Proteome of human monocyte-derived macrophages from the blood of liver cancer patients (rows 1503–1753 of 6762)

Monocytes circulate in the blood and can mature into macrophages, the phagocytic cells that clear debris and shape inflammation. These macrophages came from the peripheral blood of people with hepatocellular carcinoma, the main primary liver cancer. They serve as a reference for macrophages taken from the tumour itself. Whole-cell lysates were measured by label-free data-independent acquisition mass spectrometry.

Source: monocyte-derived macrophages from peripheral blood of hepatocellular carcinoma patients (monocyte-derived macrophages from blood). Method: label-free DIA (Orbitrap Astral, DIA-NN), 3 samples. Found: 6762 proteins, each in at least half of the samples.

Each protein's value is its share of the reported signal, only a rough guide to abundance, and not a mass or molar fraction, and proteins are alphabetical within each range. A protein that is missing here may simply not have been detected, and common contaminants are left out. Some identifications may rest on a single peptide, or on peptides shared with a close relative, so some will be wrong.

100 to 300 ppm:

| gene | protein name |
| --- | --- |
| ACAD9 | Complex I assembly factor ACAD9, mitochondrial |
| ACSL3 | Fatty acid CoA ligase Acsl3 |
| AP2A1 | AP-2 complex subunit alpha-1 |
| ASS1 | Argininosuccinate synthase |
| ATP6AP2 | Renin receptor |
| CPNE2 | Copine-2 |
| CTPS2 | CTP synthase 2 |
| DBT | Lipoamide acyltransferase component of branched-chain alpha-keto acid dehydrogenase complex, mitochondrial |
| DCUN1D5 | DCN1-like protein 5 |
| DDX27 | Probable ATP-dependent RNA helicase DDX27 |
| DDX3Y | ATP-dependent RNA helicase DDX3Y |
| DHCR7 | 7-dehydrocholesterol reductase |
| DNAJC5 | DnaJ homolog subfamily C member 5 |
| EAF1 | ELL-associated factor 1 |
| FMNL3 | Formin-like protein 3 |
| FNDC3A | Fibronectin type-III domain-containing protein 3A |
| FTH1 | Ferritin heavy chain |
| HARS1 | Histidine--tRNA ligase, cytoplasmic |
| IARS1 | Isoleucine--tRNA ligase, cytoplasmic |
| IDH1 | Isocitrate dehydrogenase [NADP] cytoplasmic |
| KYNU | Kynureninase |
| MAK16 | Protein MAK16 homolog |
| MCCC1 | Methylcrotonoyl-CoA carboxylase subunit alpha, mitochondrial |
| MGST1 | Microsomal glutathione S-transferase 1 |
| MMUT | Methylmalonyl-CoA mutase, mitochondrial |
| MRPL37 | Large ribosomal subunit protein mL37 |
| MRPL41 | Large ribosomal subunit protein mL41 |
| MRPS28 | Small ribosomal subunit protein bS1m |
| MTSS1 | Protein MTSS 1 |
| MYO1F | Unconventional myosin-If |
| NAPRT | Nicotinate phosphoribosyltransferase |
| NDRG3 | Protein NDRG3 |
| NDUFAF2 | NADH dehydrogenase [ubiquinone] 1 alpha subcomplex assembly factor 2 |
| NDUFB3 | NADH dehydrogenase [ubiquinone] 1 beta subcomplex subunit 3 |
| NIFK | MKI67 FHA domain-interacting nucleolar phosphoprotein |
| NIPSNAP2 | Protein NipSnap homolog 2 |
| NRP1 | Neuropilin-1 |
| PCCB | Propionyl-CoA carboxylase beta chain, mitochondrial |
| POTEJ | POTE ankyrin domain family member J |
| PPIG | Peptidyl-prolyl cis-trans isomerase G |
| PSMB4 | Proteasome subunit beta type-4 |
| RAB18 | RAB18, member RAS oncogene family |
| RDH11 | Retinol dehydrogenase 11 |
| RHOB | Rho-related GTP-binding protein RhoB |
| SCAMP4 | Secretory carrier-associated membrane protein 4 |
| SHMT1 | Serine hydroxymethyltransferase, cytosolic |
| SPNS1 | Protein spinster homolog 1 |
| TMTC1 | dolichyl-phosphate-mannose--protein mannosyltransferase |
| TOP2A | DNA topoisomerase 2-alpha |
| TSC22D1 | TSC22 domain family protein 1 |
| USP7 | Ubiquitin carboxyl-terminal hydrolase 7 |
| ZNF207 | BUB3-interacting and GLEBS motif-containing protein ZNF207 |

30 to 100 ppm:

| gene | protein name |
| --- | --- |
| AARS1 | Alanine--tRNA ligase, cytoplasmic |
| ABI1 | Abl interactor 1 |
| ACOT2 | Acyl-coenzyme A thioesterase 2, mitochondrial |
| ACTN2 | Actinin alpha 2 |
| AK6 | Adenylate kinase isoenzyme 6 |
| AKR1B1 | Aldo-keto reductase family 1 member B1 |
| ALDOC | Fructose-bisphosphate aldolase C |
| ANKRD12 | Ankyrin repeat domain-containing protein 12 |
| API5 | Apoptosis inhibitor 5 |
| APOOL | MICOS complex subunit MIC27 |
| ARHGAP21 | Rho GTPase-activating protein 21 |
| ARID1A | AT-rich interactive domain-containing protein 1A |
| ATP2B4 | Plasma membrane calcium-transporting ATPase 4 |
| AURKAIP1 | Small ribosomal subunit protein mS38 |
| BCAS2 | Pre-mRNA-splicing factor SPF27 |
| BCL2L2-PABPN1 | BCL2L2-PABPN1 readthrough |
| BST2 | Bone marrow stromal antigen 2 |
| CAPRIN1 | Caprin-1 |
| CCAR1 | Cell division cycle and apoptosis regulator protein 1 |
| CCL20 | C-C motif chemokine 20 |
| CHD4 | DNA helicase |
| CLPX | ATP-dependent clpX-like chaperone, mitochondrial |
| COA3 | Cytochrome c oxidase assembly factor 3 homolog, mitochondrial |
| COA7 | Cytochrome c oxidase assembly factor 7 |
| CPQ | Carboxypeptidase Q |
| CRELD1 | Protein disulfide isomerase CRELD1 |
| CSE1L | Exportin-2 |
| CSTF1 | Cleavage stimulation factor subunit 1 |
| CTNND1 | Catenin delta-1 |
| DAP3 | Small ribosomal subunit protein mS29 |
| DAZAP1 | DAZ-associated protein 1 |
| DDX18 | ATP-dependent RNA helicase DDX18 |
| DDX52 | Probable ATP-dependent RNA helicase DDX52 |
| DGLUCY | D-glutamate cyclase, mitochondrial |
| DNAH8 | Dynein axonemal heavy chain 8 |
| DNM1L | Dynamin-1-like protein |
| DNM2 | Dynamin-2 |
| DPP3 | Dipeptidyl peptidase 3 |
| DR1 | Protein Dr1 |
| DYNLL1 | Dynein light chain 1, cytoplasmic |
| EHD1 | EH domain-containing protein 1 |
| EHD3 | EH domain-containing protein 3 |
| EIF3B | Eukaryotic translation initiation factor 3 subunit B |
| EIF3D | Eukaryotic translation initiation factor 3 subunit D |
| EIF3L | Eukaryotic translation initiation factor 3 subunit L |
| EMC1 | ER membrane protein complex subunit 1 |
| EMC7 | Endoplasmic reticulum membrane protein complex subunit 7 |
| ENSA | Alpha-endosulfine |
| EPRS1 | Bifunctional glutamate/proline--tRNA ligase |
| ERGIC3 | Endoplasmic reticulum-Golgi intermediate compartment protein 3 |
| ESD | S-formylglutathione hydrolase |
| FAH | Fumarylacetoacetase |
| FAM193B | Protein FAM193B |
| FCRLA | Fc receptor-like A |
| FIP1L1 | Pre-mRNA 3'-end-processing factor FIP1 |
| FIS1 | Mitochondrial fission 1 protein |
| FKBP8 | Peptidyl-prolyl cis-trans isomerase FKBP8 |
| FKBP9 | Peptidyl-prolyl cis-trans isomerase FKBP9 |
| FUBP3 | Far upstream element-binding protein 3 |
| GATM | Glycine amidinotransferase, mitochondrial |
| GLRX5 | Glutaredoxin-related protein 5, mitochondrial |
| GNA13 | Guanine nucleotide-binding protein subunit alpha-13 |
| GNG10 | Guanine nucleotide-binding protein G(I)/G(S)/G(O) subunit gamma-10 |
| GOLGA3 | Golgin subfamily A member 3 |
| GORASP2 | Golgi reassembly-stacking protein 2 |
| GOSR1 | Golgi SNAP receptor complex member 1 |
| GPC1 | Glypican-1 |
| GTF2IRD2B | General transcription factor II-I repeat domain-containing protein 2B |
| H6PD | GDH/6PGL endoplasmic bifunctional protein |
| HBG1 | Hemoglobin subunit gamma-1 |
| HIBCH | 3-hydroxyisobutyryl-CoA hydrolase, mitochondrial |
| HLA-G | HLA class I histocompatibility antigen, alpha chain G |
| HS2ST1 | Heparan sulfate 2-O-sulfotransferase 1 |
| HTRA3 | Serine protease HTRA3 |
| IMPA1 | Inositol monophosphatase 1 |
| IST1 | IST1 homolog |
| ITGAL | Integrin alpha-L |
| JAGN1 | Protein jagunal homolog 1 |
| JUP | Junction plakoglobin |
| KCNN4 | Intermediate conductance calcium-activated potassium channel protein 4 |
| KGD4 | Alpha-ketoglutarate dehydrogenase component 4 |
| LCP2 | Lymphocyte cytosolic protein 2 |
| LRRFIP1 | Leucine-rich repeat flightless-interacting protein 1 |
| LSM8 | U6 snRNA-associated Sm-like protein LSm8 |
| LUC7L2 | Putative RNA-binding protein Luc7-like 2 |
| MCM10 | Protein MCM10 homolog |
| ME3 | NADP-dependent malic enzyme, mitochondrial |
| MGST3 | Glutathione S-transferase 3, mitochondrial |
| MRPL11 | Large ribosomal subunit protein uL11m |
| MRPL20 | Large ribosomal subunit protein bL20m |
| MRPL24 | Large ribosomal subunit protein uL24m |
| MRPL4 | Large ribosomal subunit protein uL4m |
| MRPL40 | Large ribosomal subunit protein mL40 |
| MRPL46 | Large ribosomal subunit protein mL46 |
| MRPL50 | Large ribosomal subunit protein mL50 |
| MRPS10 | Small ribosomal subunit protein uS10m |
| MRPS2 | Small ribosomal subunit protein uS2m |
| MRPS23 | Small ribosomal subunit protein mS23 |
| MT-ND2 | NADH-ubiquinone oxidoreductase chain 2 |
| MX2 | Interferon-induced GTP-binding protein Mx2 |
| MYL6B | Myosin light chain 6B |
| NARS1 | Asparagine--tRNA ligase, cytoplasmic |
| NCOA5 | Nuclear receptor coactivator 5 |
| NDUFB7 | NADH dehydrogenase [ubiquinone] 1 beta subcomplex subunit 7 |
| NFS1 | Cysteine desulfurase |
| NHP2 | H/ACA ribonucleoprotein complex subunit 2 |
| NME3 | Nucleoside diphosphate kinase 3 |
| NOC2L | Nucleolar complex protein 2 homolog |
| NOP2 | 28S rRNA (cytosine(4447)-C(5))-methyltransferase |
| NSUN2 | RNA cytosine C(5)-methyltransferase NSUN2 |
| NUDC | Nuclear migration protein nudC |
| NUP214 | Nuclear pore complex protein Nup214 |
| NUP43 | Nucleoporin Nup43 |
| NUP50 | Nuclear pore complex protein Nup50 |
| OLA1 | Obg-like ATPase 1 |
| OSTC | Oligosaccharyltransferase complex subunit OSTC |
| OSTF1 | Osteoclast-stimulating factor 1 |
| OXA1L | Mitochondrial inner membrane protein OXA1L |
| PABPC1L2A | Polyadenylate-binding protein 1-like 2 |
| PABPC4L | Polyadenylate-binding protein 4-like |
| PAK2 | Serine/threonine-protein kinase PAK 2 |
| PARVG | Gamma-parvin |
| PCCA | Propionyl-CoA carboxylase alpha chain, mitochondrial |
| PCK1 | Phosphoenolpyruvate carboxykinase, cytosolic [GTP] |
| PCMT1 | Protein-L-isoaspartate(D-aspartate) O-methyltransferase |
| PDHA2 | Pyruvate dehydrogenase E1 component subunit alpha, testis-specific form, mitochondrial |
| PDIA5 | Protein disulfide-isomerase A5 |
| PDPR | Pyruvate dehydrogenase phosphatase regulatory subunit, mitochondrial |
| PDXDC2P | Putative pyridoxal-dependent decarboxylase domain-containing protein 2 |
| PFKP | ATP-dependent 6-phosphofructokinase, platelet type |
| PI4KA | Phosphatidylinositol 4-kinase alpha |
| PLXNB2 | Plexin-B2 |
| POFUT1 | GDP-fucose protein O-fucosyltransferase 1 |
| POGLUT3 | Protein O-glucosyltransferase 3 |
| POLDIP2 | Polymerase delta-interacting protein 2 |
| POLR1B | DNA-directed RNA polymerase I subunit RPA2 |
| PPP1R7 | Protein phosphatase 1 regulatory subunit 7 |
| PRCP | Prolylcarboxypeptidase |
| PRKAR2A | cAMP-dependent protein kinase type II-alpha regulatory subunit |
| PSMD1 | 26S proteasome non-ATPase regulatory subunit 1 |
| PSMD13 | 26S proteasome non-ATPase regulatory subunit 13 |
| PSMD3 | 26S proteasome non-ATPase regulatory subunit 3 |
| PTDSS1 | Phosphatidylserine synthase 1 |
| PYCARD | Apoptosis-associated speck-like protein containing a CARD |
| RAB27A | Ras-related protein Rab-27A |
| RAB31 | Ras-related protein Rab-31 |
| RAB35 | Ras-related protein Rab-35 |
| RANBP3 | RAN binding protein 3 |
| RANGAP1 | Ran GTPase-activating protein 1 |
| RARS1 | Arginine--tRNA ligase, cytoplasmic |
| RBM10 | RNA-binding protein 10 |
| RBM17 | Splicing factor 45 |
| RCC2 | Protein RCC2 |
| REEP5 | Receptor expression-enhancing protein 5 |
| RO60 | RNA-binding protein RO60 |
| RPF2 | Ribosome production factor 2 homolog |
| RPRD1B | Regulation of nuclear pre-mRNA domain-containing protein 1B |
| RPS17 | Small ribosomal subunit protein eS17 |
| RPS29 | Small ribosomal subunit protein uS14 |
| RPS4Y1 | Small ribosomal subunit protein eS4, Y isoform 1 |
| RTN1 | Reticulon-1 |
| RTN4IP1 | NAD(P)H oxidoreductase RTN4IP1, mitochondrial |
| SAE1 | SUMO-activating enzyme subunit 1 |
| SAMM50 | Sorting and assembly machinery component 50 homolog |
| SAP30BP | SAP30-binding protein |
| SCAMP3 | Secretory carrier-associated membrane protein 3 |
| SCARB1 | Scavenger receptor class B member 1 |
| SCCPDH | Saccharopine dehydrogenase-like oxidoreductase |
| SCFD1 | Sec1 family domain-containing protein 1 |
| SIGLEC9 | Sialic acid-binding Ig-like lectin 9 |
| SIL1 | Nucleotide exchange factor SIL1 |
| SIX5 | Homeobox protein SIX5 |
| SLC2A1 | Solute carrier family 2, facilitated glucose transporter member 1 |
| SMARCD2 | SWI/SNF-related matrix-associated actin-dependent regulator of chromatin subfamily D member 2 |
| STPG3 | Protein STPG3 |
| STRAP | Serine-threonine kinase receptor-associated protein |
| SUMO1P1 | Small ubiquitin-related modifier 5 |
| SUN2 | SUN domain-containing protein 2 |
| SUPT16H | FACT complex subunit SPT16 |
| SUPT4H1 | Transcription elongation factor SPT4 |
| SYPL1 | Synaptophysin-like protein 1 |
| TCERG1 | Transcription elongation regulator 1 |
| TCOF1 | Treacle protein |
| TGM2 | Protein-glutamine gamma-glutamyltransferase 2 |
| THOC6 | THO complex subunit 6 |
| TIMM8B | Mitochondrial import inner membrane translocase subunit Tim8 B |
| TNS3 | Tensin 3 |
| TOR1AIP2 | Torsin-1A-interacting protein 2 |
| TPX2 | Targeting protein for Xklp2 |
| TRA2A | Transformer-2 protein homolog alpha |
| TYROBP | TYRO protein tyrosine kinase-binding protein |
| UBE2D3 | Ubiquitin-conjugating enzyme E2 D3 |
| UBR2 | E3 ubiquitin-protein ligase UBR2 |
| UBTF | Nucleolar transcription factor 1 |
| XIRP1 | Xin actin-binding repeat-containing protein 1 |
| XPNPEP1 | X-prolyl aminopeptidase 1 |
| YIPF4 | Protein YIPF4 |
| ZFP91 | E3 ubiquitin-protein ligase ZFP91 |
| ZNF638 | Zinc finger protein 638 |